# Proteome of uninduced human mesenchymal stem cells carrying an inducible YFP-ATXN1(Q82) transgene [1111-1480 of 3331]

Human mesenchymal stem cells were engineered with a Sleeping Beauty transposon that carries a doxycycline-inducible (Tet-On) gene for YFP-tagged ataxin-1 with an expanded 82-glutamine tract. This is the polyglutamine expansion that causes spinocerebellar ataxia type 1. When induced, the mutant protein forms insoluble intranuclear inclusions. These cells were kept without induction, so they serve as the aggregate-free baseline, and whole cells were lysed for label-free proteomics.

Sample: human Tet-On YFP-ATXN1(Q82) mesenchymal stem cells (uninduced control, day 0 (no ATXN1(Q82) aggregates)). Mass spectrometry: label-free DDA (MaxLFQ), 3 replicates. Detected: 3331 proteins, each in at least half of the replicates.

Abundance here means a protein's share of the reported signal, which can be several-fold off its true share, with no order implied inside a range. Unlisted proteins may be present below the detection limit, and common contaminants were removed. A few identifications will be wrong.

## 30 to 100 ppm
* ABCF2
* ABHD14B
* ABRACL
* ACADM
* ACAT2
* ACOT9
* ACOX1
* ACP2
* ACSL4
* ADI1
* ADK
* ADPGK
* ADRM1
* ADSL
* AGK
* AHCYL1
* AHNAK2
* AIMP2
* AKR7A2
* ALCAM
* ALDH2
* ANO10
* ANP32B
* AP2S1
* AP3S1
* APEH
* ARF6
* ARFGAP1
* ARHGAP17
* ARL6IP5
* ARMC9
* ARMCX3
* ARSB
* ASAP1
* ASCC3
* ASNS
* ATP13A1
* ATP2B4
* ATP5F1D
* ATP5MF
* ATP5MG
* ATP6V1C1
* ATP6V1E1
* ATP6V1H
* ATXN10
* ATXN2
* ATXN2L
* BCLAF1
* BID
* BLVRA
* BRK1
* BZW1
* CAB39
* CACYBP
* CAV2
* CBX3
* CCDC47
* CD151
* CD99
* CDC42BPB
* CDH2
* CDKN2A
* CEP112
* CHCHD3
* CHORDC1
* CIRBP
* CKAP5
* CLINT1
* CLIP1
* CLPTM1
* CNBP
* COL4A1
* COL5A2
* COPS2
* COPS3
* COPS5
* COPS6
* COX6C
* COX7A2
* CPNE1
* CRK
* CSNK2A1/CSNK2A3
* CSNK2A2
* CSNK2B
* CTSC
* CTSL
* CUL2
* CYRIB
* DDAH2
* DDX19A/DDX19B
* DGKA
* DHRS7
* DIABLO
* DIAPH1
* DLAT
* DNAH11
* DNAJB1
* DNAJC10
* DRG1
* DYNLRB1
* ECH1
* ECI2
* ECPAS
* EDIL3
* EEF1E1
* EFHD2
* EHD4
* EIF1
* EIF1AX/EIF1AY
* EIF2A
* EIF2AK2
* EIF3J
* EIF5
* EMC1
* EPHA2
* EPHX1
* ERH
* ESYT2
* FAF2
* FAH
* FAM3C
* FAM98A
* FDXR
* FGF2
* FIS1
* FKBP11
* FKBP2
* FKBP8
* FLOT1
* FSTL1
* GATD3
* GBP1
* GET3
* GFUS
* GIPC1
* GLOD4
* GMPPB
* GMPS
* GNA11
* GNPDA1
* GOLGA2
* GOLGA3
* GOLGA4
* GOLIM4
* GOPC
* GORASP2
* GPS1
* GRB2
* GRPEL1
* GYS1
* HACD3
* HEBP2
* HGS
* HLA-H
* HMGA2
* HNRNPH2
* HNRNPUL1
* HP1BP3
* HPCAL1
* HPRT1
* HSP90AB4P
* HSPA12A
* IDE
* ILVBL
* IMPA1
* ITGB5
* JUP
* KDELR2
* KPNA3
* KPNA6
* LAMTOR1
* LARP1
* LIMCH1
* LMOD1
* LNPEP
* LOXL2
* LPXN
* LSS
* LUC7L2
* LXN
* LYPLA2
* MAGOH/MAGOHB
* MAN2A1
* MAP1LC3B/MAP1LC3B2
* MAP2K1
* MAP2K2
* MBNL1/MBNL2
* ME1
* ME2
* METAP1
* METAP2
* MGST3
* MPST
* MRPL12
* MTCH2
* MTHFD1L
* MVB12A
* MXRA7
* MYBBP1A
* MYL1
* MYO1E
* NCEH1
* NCSTN
* NDUFA10
* NDUFA13
* NDUFA5
* NDUFA8
* NDUFAB1
* NDUFS2
* NDUFV1
* NEK7
* NEU1
* NFKB2
* NIPSNAP3A
* NIT2
* NPC1
* NPLOC4
* NRBP1
* NRDC
* NT5DC2
* NUDCD1
* NUDT21
* NUDT5
* NUP93
* OCIAD1
* OSBP
* OXCT1
* P3H4
* PAFAH1B3
* PAWR
* PCK2
* PCNA
* PCYT1A
* PDAP1
* PDCD5
* PDCD6
* PDLIM2
* PDXDC1
* PDXK
* PFDN5
* PFDN6
* PFKM
* PIN1
* PITPNA
* PITPNB
* PLAUR
* PLBD2
* PLXNB2
* PMPCA
* POFUT1
* PPA2
* PPP2R2A
* PPP3CA
* PRCP
* PRKAA1
* PRKACA
* PRKRA
* PRMT5
* PSME3
* PTGR1
* PTK7
* PTMA
* PTPA
* PTRH2
* PUF60
* PVR
* PXN
* PYCR2
* RAB18
* RAB21
* RAB3GAP1
* RAB3GAP2
* RABGGTA
* RALY
* RBBP4
* RBM3
* RBM39
* REEP5
* RELA
* RHOC
* RHOG
* RIC8A
* RPL36A/RPL36AL
* RRAS
* RSL1D1
* RTN3
* SACM1L
* SEC11A
* SEC61B
* SEC62
* SEC63
* SEL1L
* SF1
* SF3A1
* SF3B2
* SGPL1
* SGTA
* SH3GLB1
* SH3KBP1
* SKIC8
* SLC25A11
* SLC2A1
* SLC30A7
* SLC38A2
* SNAP23
* SNRNP70
* SNRPD1
* SNRPN/SNRPB
* SNU13
* SNX12
* SNX2
* SNX6
* SPAG9
* SPCS3
* SQSTM1
* SRI
* SRP14
* SRP54
* SRP9
* SRSF2
* SRSF5
* SRSF6
* SSBP1
* STAM
* STAT3
* STOM
* STX7
* SUCLA2
* SUCLG2
* SUMF2
* SYAP1
* TBCB
* TBL2
* TECR
* TGOLN2
* THRAP3
* TIGAR
* TIMP1
* TIPRL
* TMEM109
* TMEM165
* TMEM214
* TMEM263
* TMX1
* TOMM40
* TOP1
* TOR1AIP1
* TPR
* TRAM1
* TRAP1
* TRIM25
* TRIP6
* TST
* TTLL12
* TXNDC12
* UBA2
* UBE2I
* UBQLN1
* UFD1
* UFL1
* UQCRB
* UQCRH
* UROD
* VAPB
* VBP1
* VKORC1
* WDR77
* WLS
* YBX3/YBX2
* ZMPSTE24